Title: Solute carrier family 25 member 16 (SLC25A16), Homo sapiens [P16260]

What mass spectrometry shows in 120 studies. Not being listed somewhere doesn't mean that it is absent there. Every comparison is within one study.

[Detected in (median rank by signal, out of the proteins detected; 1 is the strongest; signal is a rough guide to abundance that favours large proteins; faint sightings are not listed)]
• induced hepatocytes	rank 1000 of 5900 (1 study)
• trophectoderm-like cells	rank 2200 of 8600 (1 study)
• LNCaP cells	rank 2400 of 6100 (6 studies, 1200 to 2600)
• primary hepatocytes	rank 2300 of 5400 (2 studies, 2300 to 2400)
• hepatocytes	rank 2100 of 3800 (6 studies, 1500 to 2800)
• LNCaP AI cells	rank 2900 of 6700 (1 study)
• liver	rank 2700 of 5400 (8 studies, middle half 2500 to 2800)
• VCaP cells	rank 3200 of 7100 (1 study)
• cultured adipocytes	rank 3000 of 6000 (1 study)
• hepatocyte spheroids	rank 2300 of 3400 (2 studies, 2200 to 2400)
• thoracic aorta	rank 3200 of 6800 (1 study)
• proximal tubular epithelial cells	rank 3200 of 6400 (1 study)
• PC-3 cells	rank 3300 of 6900 (7 studies, 2100 to 5100)
• IMR-90 cells	rank 3700 of 7500 (1 study)
• jejunal enterocytes	rank 3500 of 6200 (1 study)
• MIA PaCa-2 cells	rank 4300 of 8600 (1 study)
• CD4+ T cells	rank 4100 of 7700 (2 studies, 3300 to 4900)
• subcutaneous adipose tissue	rank 3200 of 4800 (2 studies, 2600 to 3900)
• GP2d cells	rank 3900 of 6700 (1 study)
• T-REx-293 cells	rank 4500 of 8900 (1 study)
• THP-1 cells	rank 3800 of 6200 (1 study)
• HEK293T cells	rank 4500 of 8500 (3 studies, 4100 to 6700)
• anterior lens capsule	rank 3600 of 5500 (1 study)
• HT-29 cells	rank 4300 of 7500 (1 study)
• kidney tubular epithelial cells	rank 4900 of 9200 (1 study)
• iPSC-derived dopaminergic neurons	rank 4800 of 8800 (1 study)
• HEK293 cells	rank 4600 of 8100 (4 studies, 4100 to 5700)
• BLM cells	rank 4500 of 7700 (1 study)
• Flp-In T-REx 293 cells	rank 4800 of 8300 (1 study)
• K029A cells	rank 4300 of 6600 (1 study)
• adrenal gland	rank 4200 of 6300 (1 study)
• NCI-H1975 cells	rank 4700 of 7900 (1 study)
• HAP1 cells	rank 4500 of 7200 (6 studies, 2400 to 5500)
• hepatic stellate cells	rank 4300 of 6400 (1 study)
• N/TERT-1 keratinocytes	rank 4500 of 6900 (1 study)
• HepG2 cells	rank 4900 of 8400 (2 studies, 4500 to 5300)
• iPSC-derived macrophages	rank 5200 of 9100 (1 study)
• prostate cancer cells	rank 5400 of 9600 (1 study)
• PEO1 cells	rank 4300 of 6300 (1 study)
• T47D cells	rank 4500 of 6900 (1 study)
• OV231 cells	rank 4600 of 7200 (1 study)
• prostate cancer organoids	rank 4700 of 7100 (1 study)
• SK-MEL-147 cells	rank 5000 of 8000 (1 study)
• hTERT RPE-1 cells	rank 4800 of 7100 (1 study)
• iPSC-derived endothelial cells	rank 4600 of 6700 (1 study)
• MCF7 cells	rank 5000 of 7800 (1 study)
• NCI-H2030 cells	rank 5000 of 7900 (1 study)
• A549 cells	rank 5100 of 8000 (4 studies, 3900 to 5500)
• MDA-MB-231 cells	rank 5200 of 8200 (2 studies, 4900 to 5500)
• BT-549 cells	rank 4800 of 7000 (1 study)
• LPS141 cells	rank 5200 of 8200 (1 study)
• MM.1S cells	rank 5300 of 8300 (1 study)
• cultured cancer cells	rank 5400 of 8300 (1 study)
• U2OS cells	rank 5400 of 8300 (2 studies, 5300 to 5500)
• A-498 cells	rank 5100 of 7400 (1 study)
• fibroblasts	rank 5200 of 7600 (1 study)
• HCT116 cells	rank 5400 of 7900 (2 studies, 4900 to 5800)
• NCI-H660 cells	rank 5900 of 9500 (1 study)
• pancreatic tumor	rank 5300 of 7600 (1 study)
• Huh7 cells	rank 5600 of 8200 (3 studies, 3300 to 6200)
• A431 cells	rank 5500 of 7900 (1 study)
• SK-MEL-2 cells	rank 5600 of 8000 (1 study)
• PSN1 cells	rank 6000 of 8900 (1 study)
• LS180 cells	rank 7000 of 11000 (1 study)

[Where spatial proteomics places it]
• mitochondrion	U2OS cells, NCI-H1568 cells, NCI-H1975 cells, NCI-H2009 cells, NCI-H727 cells

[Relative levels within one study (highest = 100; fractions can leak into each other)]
• prostate cancer cell lines 100, pleura cancer cell lines 97, central nervous system cancer cell lines 56, thyroid cancer cells 52, down to haematopoietic and lymphoid cancer cell lines 28
• SK-BR-3 cells 100, MCF7 cells 88, BT-549 cells 73, LCC2 cells 66, down to HCC1187 cells 39
• HCC1419 cells 100, T47D cells 67, MCF7 cells 48, HCC38 cells 44, down to SUM149PT cells 27
• hepatocytes 100, Kupffer cells 10, hepatic stellate cells 4, liver sinusoidal endothelial cells 2
• TALL-104 cells 100, COG-LL-394h cells 70, CCRF-SB cells 68, CCRF-CEM cells 67, down to TANOUE cells 36
• adipocytes 100, white adipose tissue 65, stromal vascular fraction 37
• LNCaP cells 100, RKO cells 16, MCF7 cells 12, U2OS cells 10, down to HEK293 cells 3

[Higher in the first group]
• bleomycin (60 ug/mL, 72 h) vs DMSO control — human A549 lung adenocarcinoma cells — 1.9× (n=5)
• dexamethasone (1 µM, 48 h) vs untreated — human A549 lung adenocarcinoma cells — 2.5× (n=4)
• cortical organoids (IDMA medium) vs undifferentiated iPSCs — 10-week cortical organoids differentiated from human induced pluripotent stem cells vs human induced pluripotent stem cells (UCLiOO017-A-1 line) — quantified only in IDMA organoid (n=3)
• embryoid body differentiation vs undifferentiated stem cells — embryoid bodies differentiated from human H9 embryonic stem cells vs human H9 embryonic stem cells — 1.4× (n=3)
• COX6B1 knockout vs wild type — human HEK293 cells — 1.9× (n=3)
• ATP5F1B knockout vs wild type — human HEK293 cells — 1.8× (n=3)
• HCMV infection (72 h) vs mock, in wild-type cells — human HFF-1 foreskin fibroblasts — 1.6× (n=4)
• induced hepatocytes vs iPSCs, both control — induced hepatocytes differentiated from human iPSCs in culture vs human induced pluripotent stem cells — 3.1× (n=5)
• day 9 of differentiation vs day 0 iPSCs — human Ff-I01 iPSCs differentiated into hepatocyte-like cells in 2D culture — 2.5× (n=3)
• day 11 of differentiation vs day 0 iPSCs — human Ff-I01 iPSCs differentiated into hepatocyte-like cells in 2D culture — 3.8× (n=3)
• day 13 of differentiation vs day 0 iPSCs — human Ff-I01 iPSCs differentiated into hepatocyte-like cells in 2D culture — 7.5× (n=3)
• day 17 of differentiation vs day 0 iPSCs — human Ff-I01 iPSCs differentiated into hepatocyte-like cells in 2D culture — 14× (n=2)
• day 21 of differentiation vs day 0 iPSCs — human Ff-I01 iPSCs differentiated into hepatocyte-like cells in 2D culture — 9.8× (n=3)
• apical-out suspension culture vs Matrigel culture, both in differentiation medium for 6 days — human jejunal enteroids derived from adult stem cells — 4.8× (n=4)
• erdafitinib-resistant vs parental — human JMSU1 bladder cancer cells — 1.6× (n=3)
• LNCaP prostate cancer cells vs benign RWPE-1 cells, both in MEM — human LNCaP prostate cancer cells vs human RWPE-1 benign prostate epithelial cells — 2.9× (n=3)
• 10 nM R1881 vs ethanol vehicle — human LNCaP cells grown in charcoal-stripped serum medium — 1.8× (n=3)
• CL1-5 cell line vs CL1-0 cell line — membrane proteins from human lung adenocarcinoma cell lines — 1.7× (n=3)
• tamoxifen-resistant (TAMR) vs parental, both serum-starved and unstimulated — human MCF7 breast cancer cells — 2× (n=3)
• PC3 prostate cancer cells vs benign RWPE-1 cells, both in MEM — human PC3 prostate cancer cells vs human RWPE-1 benign prostate epithelial cells — 2.5× (n=3)
• rosiglitazone vs DMSO (8 days) — in vitro differentiated human SGBS adipocytes — 1.9× (n=3)
• 10 µM TBBPS vs DMSO (8 days) — in vitro differentiated human SGBS adipocytes — 1.7× (n=4)
• 10 µM TCBPS vs DMSO (8 days) — in vitro differentiated human SGBS adipocytes — 1.5× (n=4)
• differentiation for 10 days vs undifferentiated, wild type — human SH-SY5Y neuroblastoma cells — 2× (n=3)
• TBXT-inhibiting DARPin D4 vs control DARPin E3_5, both with non-targeting sgRNA — human UM-Chor1 chordoma cells expressing Cas9 — 3× (n=3)
• TBXT-inhibiting DARPin D4 vs control DARPin E3_5, both with IGFBP3 knockout — human UM-Chor1 chordoma cells expressing Cas9 — 2× (n=3)

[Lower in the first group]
• ancestral SARS-CoV-2 (7 days) vs UV-inactivated ancestral virus — human Calu-3 lung adenocarcinoma cells — 1.3× (n=3)
• serum starvation (0.01% FBS, 1 day) vs complete medium — proliferative early-passage human IMR90 lung fibroblasts — 1.5× (n=3)
• iPSC 201B7 vs parental dermal fibroblasts — human induced pluripotent stem cells 201B7 vs human dermal fibroblasts HDF1388 in culture — 2.5× (n=3)
• chronic BRAF-inhibitor resistant vs parental, both DMSO-treated — human K029A melanoma cells — 3.4× (n=3)
• hepatocellular carcinoma tumor vs adjacent non-tumor tissue — liver tissue from patients with hepatocellular carcinoma — 2.9× (n=124)
• hepatocellular carcinoma tumor vs matched adjacent non-tumor tissue — liver tissue of hepatocellular carcinoma patients — 2.9× (n=8)
• lymphocyte-rich hepatocellular carcinoma vs adjacent normal tissue — formalin-fixed paraffin-embedded liver tissue from patients with hepatocellular carcinoma — 3.1× (n=13)
• squamous cell carcinoma vs adenocarcinoma — early-stage non-small cell lung cancer tumours — 1.3× (n=32)
• large cell neuroendocrine carcinoma vs adenocarcinoma — early-stage non-small cell lung cancer tumours — 1.4× (n=10)
• 500 nM brequinar (7 days) vs DMSO — human PaTu-8902 pancreatic cancer cells — 1.4× (n=3)
• 5 uM brequinar (7 days) vs DMSO — human PaTu-8902 pancreatic cancer cells — 2.2× (n=3)
• JNJ-64619178 plus indisulam (96 h) vs DMSO — human PSN1 pancreatic cancer cells — 1.8× (n=8)
• 10 µM TBBPA vs DMSO (8 days) — in vitro differentiated human SGBS adipocytes — 1.6× (n=4)
• 2% DMSO vs N2B27 medium without DMSO — human naive pluripotent stem cells differentiated in 2D culture toward trophectoderm — 2.4×

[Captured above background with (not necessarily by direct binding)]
• NDUFA9 pull-down vs mitochondrial-targeted control, empty vector, DMSO — streptavidin pull-downs of mitochondrial fractions from human cultured cells expressing TurboID (BF) fusions — quantified only in NDUFA9 empty DMSO (n=3)
• wild-type envelope pull-down vs control pull-down — anti-FLAG pull-downs from human HaCaT keratinocytes expressing FLAG-tagged dengue virus envelope protein — quantified only in HaCaT WT E (n=3)
• E273T envelope pull-down vs control pull-down — anti-FLAG pull-downs from human HaCaT keratinocytes expressing FLAG-tagged dengue virus envelope protein — quantified only in HaCaT E273T (n=3)

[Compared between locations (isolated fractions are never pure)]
• primary adipocytes vs stromal vascular fraction — Homo sapiens — 2.7× higher (n=7)
• membrane/organelle fraction vs cytosol, resting cells — Homo sapiens CD4+ T cells — 3.1× higher (n=3)
• hepatic stellate cells vs hepatocytes — Homo sapiens — 18× lower (n=3)
• liver sinusoidal endothelial cells vs hepatocytes — Homo sapiens — 46× lower (n=3)
• whole adipose tissue vs stromal vascular fraction — Homo sapiens — 1.8× higher (n=7)